# COQ9 (coenzyme Q9) in Equus caballus [A0A9L0R204]

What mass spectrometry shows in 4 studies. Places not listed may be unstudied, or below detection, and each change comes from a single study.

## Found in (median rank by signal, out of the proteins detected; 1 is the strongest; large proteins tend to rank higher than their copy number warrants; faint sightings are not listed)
• right atrium; no. 150 of 3900 (2 studies, 120 to 170)
• right ventricle; no. 170 of 4600 (1 study)
• left atrium; no. 150 of 3100 (3 studies, 97 to 550)
• left ventricle; no. 170 of 3600 (2 studies, 140 to 190)
• superficial digital flexor tendon; no. 2600 of 4600 (1 study)
• common digital extensor tendon; no. 2700 of 3800 (1 study)